# Uncharacterized protein (PF3D7_0703200) in Plasmodium falciparum [Q8IC38]

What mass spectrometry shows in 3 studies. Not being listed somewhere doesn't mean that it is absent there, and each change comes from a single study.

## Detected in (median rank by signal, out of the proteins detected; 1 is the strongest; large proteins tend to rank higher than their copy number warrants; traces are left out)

gametocytes	#1600 of 4300 (1 study)
cultured cells	#2400 of 3800 (2 studies, 2400 to 2500)
asexual blood stage (Plasmodium falciparum with Homo sapiens)	#3300 of 5900 (1 study)